# Glutathione S-transferase (Q08393) in Gallus gallus

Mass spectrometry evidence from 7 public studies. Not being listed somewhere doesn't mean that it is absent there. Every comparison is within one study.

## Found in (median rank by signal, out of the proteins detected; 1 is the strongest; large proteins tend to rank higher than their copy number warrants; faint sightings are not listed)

- liver: rank 100 of 5300 (1 study)
- brain: rank 190 of 6300 (1 study)
- upper beak epithelium: rank 460 of 1500 (1 study)
- egg tooth: rank 640 of 1400 (1 study)
- midbrain: rank 1500 of 5800 (1 study)
- DF-1 cells (Gallus gallus with Infectious bursal disease virus): rank 1800 of 2900 (1 study)

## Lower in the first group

- resilient vs susceptible birds, 48 h after H7N1 HPAIV infection, in blood plasma of Ross 308 broiler chickens: quantified only in susceptible 48 h (n=2)

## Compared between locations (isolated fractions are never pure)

- migrasomes (trypsin) vs cell body, in Gallus gallus embryo cells: 1.6-fold lower (n=2)